Vibrio cholerae Leucine-responsive regulatory protein (VC_1904) [Q9KQU4]

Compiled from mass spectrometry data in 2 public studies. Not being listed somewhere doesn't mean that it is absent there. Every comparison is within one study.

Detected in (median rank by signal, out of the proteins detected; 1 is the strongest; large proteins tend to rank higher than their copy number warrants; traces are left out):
cultured cells	no. 190 of 2200 (1 study)

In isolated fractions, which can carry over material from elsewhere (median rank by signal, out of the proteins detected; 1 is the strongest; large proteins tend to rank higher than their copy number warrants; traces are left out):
cultured cells, membranes	no. 230 of 1700 (1 study)

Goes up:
rpoN knockout vs wild type — Vibrio cholerae cells — 1.4-fold (n=4)